# Nucleosome assembly protein 1 like 1 (NAP1L1), Equus caballus

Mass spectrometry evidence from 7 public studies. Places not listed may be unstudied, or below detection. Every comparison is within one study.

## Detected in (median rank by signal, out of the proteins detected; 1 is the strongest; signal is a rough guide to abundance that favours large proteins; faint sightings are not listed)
- myofibroblasts: #470 of 3200 (1 study)
- articular cartilage: #690 of 3000 (1 study)
- common digital extensor tendon: #840 of 3800 (1 study)
- superficial digital flexor tendon: #920 of 4600 (1 study)
- deep digital flexor tendon: #950 of 3900 (1 study)
- endometrium: #690 of 2000 (1 study)
- right ventricle: #1000 of 4600 (1 study)
- left ventricle: #1100 of 4500 (1 study)
- right atrium: #1400 of 3900 (2 studies, 980 to 1900)
- left atrium: #1600 of 3100 (3 studies, 1000 to 2000)